Title: ATP5PD (ATP synthase subunit d, mitochondrial), Sus scrofa

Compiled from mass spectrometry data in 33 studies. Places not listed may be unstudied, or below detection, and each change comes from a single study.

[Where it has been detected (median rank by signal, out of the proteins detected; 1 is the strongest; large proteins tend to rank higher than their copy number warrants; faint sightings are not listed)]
- heart | no. 43 of 2400 (1 study)
- heart | no. 44 of 1400 (1 study)
- anterior pituitary cells | no. 98 of 6400 (1 study)
- proximal colon | no. 79 of 3500 (1 study)
- heart left ventricle | no. 95 of 2400 (2 studies, 63 to 130)
- granulosa cells | no. 120 of 3100 (1 study)
- cerebral cortex | no. 160 of 4600 (1 study)
- duodenum | no. 140 of 3500 (1 study)
- pancreatic ductal organoids | no. 220 of 8300 (1 study)
- caudate nucleus | no. 180 of 5100 (1 study)
- sperm | no. 110 of 1700 (1 study)
- cecum | no. 220 of 3500 (1 study)
- stomach fundus | no. 180 of 2400 (1 study)
- endometrium | no. 280 of 5100 (1 study)
- skeletal muscle | no. 170 of 1900 (2 studies, 160 to 190)
- lung | no. 270 of 4600 (1 study)
- vocal fold | no. 160 of 1600 (1 study)
- jejunum | no. 240 of 3500 (1 study)
- distal colon | no. 240 of 3200 (1 study)
- liver | no. 270 of 3700 (2 studies, 160 to 380)
- ileum | no. 260 of 3300 (1 study)
- sperm | no. 190 of 1500 (2 studies, 120 to 260)
- glomerulus | no. 220 of 1400 (1 study)
- skeletal muscle | no. 180 of 780 (1 study)
- fermented sausage (Sus scrofa with Lactococcus lactis) | no. 300 of 1900 (1 study)
- kidney | no. 450 of 3300 (1 study)
- IPEC-J2 cells (Sus scrofa with Salmonella enterica) | no. 360 of 2100 (1 study)
- pancreas | no. 670 of 6500 (2 studies, 300 to 1000)
- airway leukocytes | no. 460 of 2400 (1 study)
- lung lower lobe | no. 550 of 3200 (1 study)
- lung | no. 520 of 2400 (1 study)
- lung upper lobe | no. 600 of 2900 (1 study)
- IPEC-J2 cells | no. 520 of 2000 (1 study)
- jejunum | no. 460 of 1300 (1 study)
- jejunum (Sus scrofa domesticus with Porcine epidemic diarrhea virus) | no. 480 of 1300 (1 study)
- stomach pylorus | no. 820 of 3000 (1 study)
- oocytes | no. 630 of 1700 (1 study)
- breast | no. 800 of 2200 (1 study)
- artery | no. 1300 of 2100 (1 study)
- pituitary gland | no. 2500 of 6400 (1 study)

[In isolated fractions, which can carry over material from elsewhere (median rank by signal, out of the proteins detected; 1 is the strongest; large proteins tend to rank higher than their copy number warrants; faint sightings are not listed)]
- gastric parietal cells, stimulation-associated vesicles | no. 130 of 2400 (1 study)
- liver, microsomes | no. 190 of 1600 (1 study)
- gastric parietal cells, tubulovesicles | no. 360 of 2400 (1 study)

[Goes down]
- Duchenne muscular dystrophy model (DMD exon 52 deletion) vs wild type — skeletal muscle (tibialis cranialis) of 3.5-month-old pigs — 2.1x (n=3)